== CPX, Oxygen-dependent coproporphyrinogen-III oxidase, chloroplastic in Oryza sativa ==

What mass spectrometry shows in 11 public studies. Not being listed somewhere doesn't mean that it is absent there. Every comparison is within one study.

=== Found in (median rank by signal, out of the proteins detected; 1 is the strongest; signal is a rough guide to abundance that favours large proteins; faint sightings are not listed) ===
- leaf  rank 440 of 6200 (7 studies, 150 to 970)
- shoot (Oryza sativa with Rhizoctonia solani)  rank 430 of 4300 (1 study)
- shoot  rank 430 of 4300 (1 study)
- leaf (Oryza sativa with Magnaporthe oryzae)  rank 370 of 2300 (1 study)
- seedling  rank 510 of 4200 (1 study)
- cultured cells  rank 410 of 1900 (1 study)
- seed  rank 1000 of 6000 (1 study)
- anther  rank 930 of 1700 (1 study)